coiled-coil-helix-coiled-coil-helix domain containing 4 (CHCHD4), Sus scrofa

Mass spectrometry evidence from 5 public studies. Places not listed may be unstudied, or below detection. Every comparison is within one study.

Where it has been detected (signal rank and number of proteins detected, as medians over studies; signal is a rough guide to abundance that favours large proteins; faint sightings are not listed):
* liver; no. 1700 of 5600 (1 study)
* left ventricle; no. 2700 of 5000 (1 study)
* left atrium; no. 2700 of 5200 (1 study)
* right ventricle; no. 2700 of 5000 (1 study)
* right atrium; no. 2800 of 5200 (1 study)
* granulosa cells; no. 2600 of 4300 (1 study)
* endometrium; no. 3200 of 5100 (1 study)
* pancreas; no. 4400 of 6900 (1 study)